== Protein content of embryonic day 12.5 mouse neocortex (1 to 223 of 5149) ==

Neocortex was dissected from CD-1 mouse embryos at embryonic day 12.5, early in cortical neurogenesis when the tissue consists mostly of dividing neural progenitors. Tissue from many embryos across several litters was pooled into each sample and fully lysed to give a total proteome.

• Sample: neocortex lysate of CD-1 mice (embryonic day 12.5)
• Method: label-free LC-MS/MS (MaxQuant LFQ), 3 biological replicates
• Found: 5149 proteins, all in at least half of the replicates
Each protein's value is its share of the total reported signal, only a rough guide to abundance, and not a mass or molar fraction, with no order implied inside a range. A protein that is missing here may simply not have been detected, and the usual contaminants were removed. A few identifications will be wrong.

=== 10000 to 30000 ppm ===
• Actg1 Actin, cytoplasmic 2
• H2bc4/H2bc9/H2bc18/… Histone H2B type 1-C/E/G
• Hsp90ab1 Heat shock protein HSP 90-beta
• Tuba1a Tubulin alpha-1A chain

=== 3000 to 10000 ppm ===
• Cfl1 Cofilin-1
• Ckb Creatine kinase B-type
• Cse1l Exportin-2
• Ddx5 Probable ATP-dependent RNA helicase DDX5
• Dync1h1 Cytoplasmic dynein 1 heavy chain 1
• Eef1a1 Elongation factor 1-alpha 1
• Eef2 Elongation factor 2
• Eif4a1 Eukaryotic initiation factor 4A-I
• Eno1 Alpha-enolase
• Gapdh Glyceraldehyde-3-phosphate dehydrogenase
• H2ax Histone H2AX
• Hnrnpa2b1 Heterogeneous nuclear ribonucleoproteins A2/B1
• Hnrnpd Heterogeneous nuclear ribonucleoprotein D0
• Hnrnpk Heterogeneous nuclear ribonucleoprotein K
• Hnrnpm Heterogeneous nuclear ribonucleoprotein M
• Hnrnpu Heterogeneous nuclear ribonucleoprotein U
• Hspa8 Heat shock cognate 71 kDa protein
• Ldha L-lactate dehydrogenase A chain
• Lmnb1 Lamin-B1
• Ncl Nucleolin
• Nme2 Nucleoside diphosphate kinase B
• Pgk1 Phosphoglycerate kinase 1
• Pkm Pyruvate kinase PKM
• Ppia Peptidyl-prolyl cis-trans isomerase A
• Prdx1 Peroxiredoxin-1
• Ran GTP-binding nuclear protein Ran
• Sfpq Splicing factor, proline- and glutamine-rich
• Tkt Transketolase
• Tubb4a Tubulin beta-4A chain
• Uba1 Ubiquitin-like modifier-activating enzyme 1
• Vcp Transitional endoplasmic reticulum ATPase
• Vim Vimentin
• Ywhae 14-3-3 protein epsilon

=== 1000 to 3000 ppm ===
• Acly ATP-citrate synthase
• Actn4 Actinin alpha 4
• Alb Albumin
• Aldoa Fructose-bisphosphate aldolase A
• Aldoc Fructose-bisphosphate aldolase C
• Anp32a Acidic leucine-rich nuclear phosphoprotein 32 family member A
• Atic Bifunctional purine biosynthesis protein ATIC
• Atp5f1a ATP synthase F(1) complex subunit alpha, mitochondrial
• Atp5f1b ATP synthase F(1) complex catalytic subunit beta, mitochondrial
• Cad Multifunctional protein CAD
• Calm3/Calm2/Calm1 Calmodulin-3
• Calr Calreticulin
• Cand1 Cullin-associated NEDD8-dissociated protein 1
• Cct2 T-complex protein 1 subunit beta
• Cct3 T-complex protein 1 subunit gamma
• Cct4 T-complex protein 1 subunit delta
• Cct5 T-complex protein 1 subunit epsilon
• Cct6a T-complex protein 1 subunit zeta
• Cct7 T-complex protein 1 subunit eta
• Cct8 T-complex protein 1 subunit theta
• Cltc Clathrin heavy chain 1
• Crmp1 Dihydropyrimidinase-related protein 1
• Dbn1 Drebrin
• Ddx39b Spliceosome RNA helicase Ddx39b
• Ddx3x ATP-dependent RNA helicase DDX3X
• Dhx9 ATP-dependent RNA helicase A
• Dpysl2 Dihydropyrimidinase-related protein 2
• Dpysl3 Dihydropyrimidinase-related protein 3
• Dpysl5 Dihydropyrimidinase-related protein 5
• Eef1g Elongation factor 1-gamma
• Eif3a Eukaryotic translation initiation factor 3 subunit A
• Eif5a Eukaryotic translation initiation factor 5A-1
• Eprs1 Bifunctional glutamate/proline--tRNA ligase
• Ezr Ezrin
• Fabp5 Fatty acid-binding protein 5
• Fabp7 Fatty acid-binding protein, brain
• Fasn Fatty acid synthase
• Fkbp4 Peptidyl-prolyl cis-trans isomerase FKBP4
• Flna Filamin-A
• Flnb Filamin-B
• Fscn1 Fascin
• Fubp1 Far upstream element-binding protein 1
• Fus RNA-binding protein FUS
• Gdi2 Rab GDP dissociation inhibitor beta
• Gm20425
• Hbb-b2 Hemoglobin subunit beta-2
• Hmgb1 High mobility group protein B1
• Hnrnpa0 Heterogeneous nuclear ribonucleoprotein A0
• Hnrnpa1 Heterogeneous nuclear ribonucleoprotein A1
• Hnrnpa3 Heterogeneous nuclear ribonucleoprotein A3
• Hnrnpab Heterogeneous nuclear ribonucleoprotein A/B
• Hnrnpc Heterogeneous nuclear ribonucleoproteins C1/C2
• Hnrnpf Heterogeneous nuclear ribonucleoprotein F
• Hnrnph1 Heterogeneous nuclear ribonucleoprotein H
• Hnrnpl Heterogeneous nuclear ribonucleoprotein L
• Hnrnpr Heterogeneous nuclear ribonucleoprotein Q
• Hsp90aa1 Heat shock protein HSP 90-alpha
• Hsp90b1 Endoplasmin
• Hspa4 Heat shock 70 kDa protein 4
• Hspa5 Endoplasmic reticulum chaperone BiP
• Hspd1 60 kDa heat shock protein, mitochondrial
• Hspe1 10 kDa heat shock protein, mitochondrial
• Hsph1 Heat shock protein 105 kDa
• Idh1 Isocitrate dehydrogenase [NADP] cytoplasmic
• Ipo5 Importin-5
• Khsrp Far upstream element-binding protein 2
• Kpnb1 Importin subunit beta-1
• Map1b Microtubule-associated protein 1B
• Matr3 Matrin-3
• Mcm3 DNA replication licensing factor MCM3
• Mcm5 DNA replication licensing factor MCM5
• Mdh2 Malate dehydrogenase, mitochondrial
• Mif Macrophage migration inhibitory factor
• Myh10 Myosin-10
• Nap1l1 Nucleosome assembly protein 1-like 1
• Nasp Nuclear autoantigenic sperm protein
• Nedd4 E3 ubiquitin-protein ligase NEDD4
• Nes Nestin
• Nono Non-POU domain-containing octamer-binding protein
• Npm1 Nucleophosmin
• P4hb Protein disulfide-isomerase
• Pa2g4 Proliferation-associated protein 2G4
• Pabpc1 Polyadenylate-binding protein 1
• Paics Bifunctional phosphoribosylaminoimidazole carboxylase/phosphoribosylaminoimidazole succinocarboxamide synthetase
• Park7 Parkinson disease protein 7 homolog
• Pcbp1 Poly(rC)-binding protein 1
• Pcna Proliferating cell nuclear antigen
• Pdia3 Protein disulfide-isomerase A3
• Pebp1 Phosphatidylethanolamine-binding protein 1
• Pfn1 Profilin-1
• Pgam1 Phosphoglycerate mutase 1
• Phgdh D-3-phosphoglycerate dehydrogenase
• Ppib Peptidyl-prolyl cis-trans isomerase B
• Ppp2r1a Serine/threonine-protein phosphatase 2A 65 kDa regulatory subunit A alpha isoform
• Prdx2 Peroxiredoxin-2
• Prdx6 Peroxiredoxin-6
• Psat1 Phosphoserine aminotransferase
• Psmd2 26S proteasome non-ATPase regulatory subunit 2
• Ptbp1 Polypyrimidine tract-binding protein 1
• Ptges3 Prostaglandin E synthase 3
• Ptma Prothymosin alpha
• Rack1 Small ribosomal subunit protein RACK1
• Rbbp4 Histone-binding protein RBBP4
• Rcc2 Protein RCC2
• Rpl11 Large ribosomal subunit protein uL5
• Rpl12 Large ribosomal subunit protein uL11
• Rpl13 Large ribosomal subunit protein eL13
• Rpl15 Large ribosomal subunit protein eL15
• Rpl3 Large ribosomal subunit protein uL3
• Rpl4 Large ribosomal subunit protein uL4
• Rplp0 Large ribosomal subunit protein uL10
• Rplp2 Large ribosomal subunit protein P2
• Rps11 Small ribosomal subunit protein uS17
• Rps12 Small ribosomal subunit protein eS12
• Rps16 Small ribosomal subunit protein uS9
• Rps18 Small ribosomal subunit protein uS13
• Rps19 Small ribosomal subunit protein eS19
• Rps2 Small ribosomal subunit protein uS5
• Rps3 Small ribosomal subunit protein uS3
• Rps3a Small ribosomal subunit protein eS1
• Rps4x Small ribosomal subunit protein eS4
• Rps7 Small ribosomal subunit protein eS7
• Rpsa Small ribosomal subunit protein uS2
• Serpinh1 Serpin H1
• Set Protein SET
• Sf3b3 Splicing factor 3B subunit 3
• Slc25a4 ADP/ATP translocase 1
• Snd1 Staphylococcal nuclease domain-containing protein 1
• Snrnp200 U5 small nuclear ribonucleoprotein 200 kDa helicase
• Sptan1 Spectrin alpha chain, non-erythrocytic 1
• Srsf1 Serine/arginine-rich splicing factor 1
• Srsf2 Serine/arginine-rich splicing factor 2
• Stip1 Stress-induced-phosphoprotein 1
• Stmn1 Stathmin
• Taldo1 Transaldolase
• Tcp1 T-complex protein 1 subunit alpha
• Tmsb10 Thymosin beta-10
• Tpi1 Triosephosphate isomerase
• Tpm3-rs7 Tropomyosin 3, related sequence 7
• Trim28 Transcription intermediary factor 1-beta
• Trip12 E3 ubiquitin-protein ligase TRIP12
• Tubb2b Tubulin beta-2B chain
• Tubb5 Tubulin beta-5 chain
• Txn Thioredoxin
• Ywhaz 14-3-3 protein zeta/delta

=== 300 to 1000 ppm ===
• Aars1 Alanine--tRNA ligase, cytoplasmic
• Arf1 ADP-ribosylation factor 1
• Cacybp Calcyclin-binding protein
• Ddx1 ATP-dependent RNA helicase DDX1
• Ddx17 Probable ATP-dependent RNA helicase DDX17
• Eftud2 116 kDa U5 small nuclear ribonucleoprotein component
• Elavl1 ELAV-like protein 1
• Gart Trifunctional purine biosynthetic protein adenosine-3
• Hmgcs1 Hydroxymethylglutaryl-CoA synthase, cytoplasmic
• Igf2bp1 Insulin-like growth factor 2 mRNA-binding protein 1
• Ldhb L-lactate dehydrogenase B chain
• Mcm2 DNA replication licensing factor MCM2
• Mdh1 Malate dehydrogenase, cytoplasmic
• Mthfd1 C-1-tetrahydrofolate synthase, cytoplasmic
• Myh9 Myosin-9
• Parp1 Poly [ADP-ribose] polymerase 1
• Pcbp2 Poly(rC) binding protein 2
• Pdia4 Protein disulfide-isomerase A4
• Pdia6 Protein disulfide-isomerase A6
• Phb1 Prohibitin 1
• Ppa1 Inorganic pyrophosphatase
• Ppid Peptidyl-prolyl cis-trans isomerase D
• Psmd11 26S proteasome non-ATPase regulatory subunit 11
• Ptbp2 Polypyrimidine tract-binding protein 2
• Rpl18 Large ribosomal subunit protein eL18
• Rpl27a Large ribosomal subunit protein uL15
• Rpl5 Large ribosomal subunit protein uL18
• Rpl6 Large ribosomal subunit protein eL6
• Rps13 Small ribosomal subunit protein uS15
• Rps9 Small ribosomal subunit protein uS4
• St13 Hsc70-interacting protein
• Supt16h FACT complex subunit SPT16
• Syncrip Heterogeneous nuclear ribonucleoprotein Q
• Tardbp TAR DNA-binding protein 43
• Top2b DNA topoisomerase 2-beta
• Tpr Nucleoprotein TPR
• Tpt1 Translationally-controlled tumor protein
• Tubb4b Tubulin beta-4B chain
• Ube2n Ubiquitin-conjugating enzyme E2 N
• Usp5 Ubiquitin carboxyl-terminal hydrolase 5
• Vars1 Valine--tRNA ligase

Cytoskeletal proteins, histones, chaperones, glycolytic enzymes and hnRNPs lead the list, as expected for a proliferative tissue. Values are each protein's share of the total protein signal, not absolute amounts.